**RPAIN, RPA-interacting protein, Homo sapiens [Q86UA6]**

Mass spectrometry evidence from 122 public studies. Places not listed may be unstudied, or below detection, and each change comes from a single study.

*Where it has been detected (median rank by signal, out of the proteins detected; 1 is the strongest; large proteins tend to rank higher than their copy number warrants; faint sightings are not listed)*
LNCaP AI cells	no. 2300 of 6700 (1 study)
prostate cancer cells	no. 3000 of 9600 (1 study)
melanoma cells	no. 3100 of 7400 (1 study)
Jurkat cells	no. 3000 of 6800 (5 studies, 2000 to 5100)
UM-UC-3 cells	no. 2700 of 5200 (1 study)
MDA-MB-231 cells	no. 3400 of 7800 (4 studies, 2700 to 4800)
AC16 cells (Homo sapiens with Severe acute respiratory syndrome coronavirus 2)	no. 2600 of 4400 (1 study)
double-positive cells	no. 3100 of 5800 (1 study)
neural progenitor cells	no. 3300 of 6500 (2 studies, 3300 to 3400)
PANC-1 cells	no. 3800 of 8200 (2 studies, 3700 to 3900)
A375 cells	no. 3800 of 8000 (5 studies, 2000 to 4200)
SW620 cells	no. 3700 of 7200 (2 studies, 3600 to 3800)
SW480 cells	no. 4100 of 8500 (3 studies, 3900 to 4900)
HT-29 cells	no. 3700 of 6800 (1 study)
cancer cell lines	no. 3800 of 7300 (1 study)
MIA PaCa-2 cells	no. 4200 of 8600 (1 study)
neurons	no. 3400 of 5800 (1 study)
SW1463 cells	no. 4200 of 8600 (1 study)
A2780 cells	no. 3900 of 7600 (2 studies, 3700 to 4200)
MV4-11 cells	no. 3900 of 7400 (1 study)
A549 cells	no. 4400 of 8700 (4 studies, 3000 to 5800)
SH-SY5Y cells	no. 4200 of 8000 (6 studies, 3800 to 5600)
articular chondrocytes	no. 4000 of 7200 (1 study)
HCT116 cells	no. 4100 of 7400 (7 studies, 3400 to 6100)
LP-1 cells	no. 4300 of 8100 (1 study)
embryoid bodies	no. 4100 of 7200 (1 study)
MM.1S cells	no. 4200 of 7600 (2 studies, 3400 to 5100)
Merkel cell carcinoma xenograft tumor (Homo sapiens with Mus musculus)	no. 5000 of 11000 (1 study)
memory T cells	no. 3600 of 5500 (1 study)
colon organoids	no. 4000 of 6800 (1 study)
induced pluripotent stem cells	no. 4400 of 7700 (6 studies, 3800 to 5300)
CD34+ hematopoietic stem/progenitor cells	no. 4200 of 7000 (1 study)
NB1 cells	no. 4200 of 6700 (1 study)
iPSC-derived myoblasts	no. 3900 of 5700 (1 study)
MD55A3 cells	no. 4500 of 7700 (1 study)
mesenchymal stem cells	no. 4500 of 7500 (1 study)
U1 cells (Homo sapiens with Human immunodeficiency virus 1)	no. 4300 of 6400 (1 study)
HEK293 cells	no. 4600 of 7500 (12 studies, middle half 4100 to 4700)
OPM-2 cells	no. 4800 of 8100 (1 study)
LM2 cells	no. 4600 of 7400 (1 study)
A673 cells	no. 4300 of 6300 (1 study)
HEK293T cells	no. 4800 of 7800 (6 studies, 2400 to 6400)
SK-N-BE(2) cells	no. 4700 of 7600 (1 study)
K029A cells	no. 4400 of 6600 (1 study)
U937 cells	no. 4400 of 6400 (1 study)
fibroblasts (Homo sapiens with Human betaherpesvirus 5)	no. 4600 of 6900 (1 study)
HAP1 cells	no. 5300 of 9000 (2 studies, 4600 to 6000)
iPSC-derived neuronal cells	no. 4900 of 7600 (1 study)
MCF-7 cells	no. 4800 of 7400 (5 studies, 3800 to 6000)
iPSC-derived cardiomyocytes	no. 5200 of 8600 (2 studies, 3600 to 6800)
EBC-1 cells	no. 4700 of 7100 (1 study)
trophectoderm-like cells	no. 5500 of 8600 (1 study)
endothelial colony forming cells	no. 5400 of 8300 (1 study)
HepG2 cells	no. 5500 of 8200 (2 studies)
lung	no. 5800 of 8800 (1 study)
lymphoma cell lines	no. 6000 of 9100 (1 study)
mobilized peripheral blood CD34+ cells	no. 5700 of 8300 (1 study)
embryonic stem cells	no. 6000 of 9000 (1 study)
iPSC-derived dopaminergic neurons	no. 6100 of 8800 (1 study)
SK-MEL-28 cells	no. 6800 of 11000 (1 study)
Huh7 cells	no. 6900 of 10000 (2 studies, 6500 to 7400)
MDA-MB-468 cells	no. 7300 of 11000 (1 study)
LS180 cells	no. 7400 of 11000 (1 study)

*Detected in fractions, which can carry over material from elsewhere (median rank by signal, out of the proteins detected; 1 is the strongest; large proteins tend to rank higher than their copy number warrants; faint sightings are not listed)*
IMR-90 cells, insoluble fraction	no. 1500 of 7300 (1 study)

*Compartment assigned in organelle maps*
nucleus	NCI-H1568 cells, NCI-H1975 cells, NCI-H2009 cells
cytosol, including cytoskeleton	HCC827 cells

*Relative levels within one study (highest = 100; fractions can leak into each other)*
MCF7 cells 100, BT-549 cells 98, LCC2 cells 75, HCC1187 cells 75, down to HCC1954 cells 35
embryoid bodies 100, embryonic stem cells 99, foreskin fibroblasts 43
A375 cells 100, SK-MEL-1 cells 26, SK-MEL-3 cells 25, RPMI-7951 cells 22, down to G-361 cells 20
COG-LL-394h cells 100, KARPAS-45 cells 79, MOLT-3 cells 69, PEER cells 68, down to NALL-1 cells 22
PH5CH cells 100, HLF cells 65, Hep3B cells 55, HLE cells 53, down to PH5CM-LTb1 cells 16

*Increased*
22Rv1 prostate cancer cells vs benign RWPE-1 cells, both in MEM — human 22Rv1 prostate cancer cells vs human RWPE-1 benign prostate epithelial cells — quantified only in 22Rv1 (n=3)
iPSC 201B7 vs parental dermal fibroblasts — human induced pluripotent stem cells 201B7 vs human dermal fibroblasts HDF1388 in culture — 15-fold (n=3)
chronic BRAF-inhibitor resistant vs parental, both DMSO-treated — human K029A melanoma cells — 2.6-fold (n=3)
LNCaP prostate cancer cells vs benign RWPE-1 cells, both in MEM — human LNCaP prostate cancer cells vs human RWPE-1 benign prostate epithelial cells — quantified only in LNCaP (n=3)
large cell neuroendocrine carcinoma vs adenocarcinoma — early-stage non-small cell lung cancer tumours — 1.4-fold (n=10)
radioresistant vs parental (radiosensitive) — human MDA-MB-231 triple-negative breast cancer cells — 2.2-fold (n=3)
PC3 prostate cancer cells vs benign RWPE-1 cells, both in MEM — human PC3 prostate cancer cells vs human RWPE-1 benign prostate epithelial cells — quantified only in PC3 (n=3)
10 µM TBBPA vs DMSO (8 days) — in vitro differentiated human SGBS adipocytes — 2.6-fold (n=4)

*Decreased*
influenza A virus infection (18 h) vs mock — human A549 cells — 1.5-fold (n=3)
indisulam (24 h) vs DMSO — human HCT116 cells — 6.9-fold (n=6)
chronic heat stress 39 °C for 4 days vs 37 °C, wild type — human HEK293T cells — 1.7-fold (n=3)
induced hepatocytes vs iPSCs, both control — induced hepatocytes differentiated from human iPSCs in culture vs human induced pluripotent stem cells — 2.5-fold (n=5)
ATG12 knockout vs wild type — day-12 induced neurons derived from human H9 embryonic stem cells — 1.3-fold (n=3)
day 60 vs day 5 of maturation, cTnC D65A mutant — human iPSC-derived cardiomyocytes — 2.8-fold (n=3)
day 17 of differentiation vs day 0 — human induced pluripotent stem cells differentiated into keratinocytes in culture — 1.6-fold (n=5)
day 5 vs day 3 of doxycycline-induced NGN3 differentiation — human NGN3-inducible iPSC-derived neurons (NGN3m line) differentiated in culture — quantified only in Day 3 (n=3)
day 7 of differentiation vs day 0 iPSCs — human Ff-I01 iPSCs differentiated into hepatocyte-like cells in 2D culture — 2.3-fold (n=3)
day 9 of differentiation vs day 0 iPSCs — human Ff-I01 iPSCs differentiated into hepatocyte-like cells in 2D culture — 2.6-fold (n=3)
day 11 of differentiation vs day 0 iPSCs — human Ff-I01 iPSCs differentiated into hepatocyte-like cells in 2D culture — 3.1-fold (n=3)
day 13 of differentiation vs day 0 iPSCs — human Ff-I01 iPSCs differentiated into hepatocyte-like cells in 2D culture — 4.9-fold (n=3); this study has 2 more such comparisons
JNJ-64619178 plus indisulam (96 h) vs DMSO — human PSN1 pancreatic cancer cells — 2.4-fold (n=8)
differentiation for 10 days vs undifferentiated, wild type — human SH-SY5Y neuroblastoma cells — 1.6-fold (n=3)
prostratin vs untreated — human U1 promonocytic cells latently infected with HIV-1 — 1.3-fold (n=3)

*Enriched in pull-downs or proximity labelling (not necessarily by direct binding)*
EV RNA-tagged pull-down vs control, 1 h co-incubation — RNA-binding protein pull-downs from human Jurkat T cells co-incubated with EVs from RBE cells — quantified only in EV RNA 1 h (n=3)
EV RNA-tagged pull-down vs control, 3 h co-incubation — RNA-binding protein pull-downs from human Jurkat T cells co-incubated with EVs from RBE cells — quantified only in EV RNA 3 h (n=3)
EV RNA-tagged pull-down vs control, 5 h co-incubation — RNA-binding protein pull-downs from human Jurkat T cells co-incubated with EVs from RBE cells — quantified only in EV RNA 5 h (n=3)

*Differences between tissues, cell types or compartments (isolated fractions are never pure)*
nucleus vs cytosol, resting cells — Homo sapiens CD4+ T cells — 4.1-fold lower (n=3)
membrane/organelle fraction vs cytosol, resting cells — Homo sapiens CD4+ T cells — 2.5-fold lower (n=3)
foreskin fibroblasts vs HS980 embryonic stem cells — Homo sapiens — 2.3-fold lower (n=3)
HepG2 cells vs PH5CH hepatocytes — Homo sapiens — 3.2-fold lower (n=3)
RKO cells vs iPSCs — Homo sapiens — 2.4-fold lower (n=3)

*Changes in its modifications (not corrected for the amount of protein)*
S18 phosphorylation (Q86UA6): 30 min anti-IgM stimulation vs unstimulated, both with DMSO solvent — human BL-2 Burkitt lymphoma cells — 1.4-fold lower (n=2)
S18 phosphorylation (F5H3Q7): DYRK1A(WT)-SFB overexpression vs parental — human RPE-1 retinal pigment epithelial cells — 3.2-fold lower (n=4)
S18 phosphorylation (F5H3Q7): kinase-dead DYRK1A(K188R)-SFB vs wild-type DYRK1A-SFB overexpression — human RPE-1 retinal pigment epithelial cells — 2.9-fold higher (n=4)
S18 phosphorylation (Q86UA6): 4 days vs 0 min of differentiation — human pluripotent stem cells differentiating into cerebral organoids — 1.8-fold lower (n=4)
S18 phosphorylation (Q86UA6): 8 days vs 0 min of differentiation — human pluripotent stem cells differentiating into cerebral organoids — 2.5-fold lower (n=4)
S7 phosphorylation (A0A0A0MSE7): 10 µM ALGERNON (72 h) vs untreated — human U251 glioblastoma cells — 1.9-fold higher (n=4)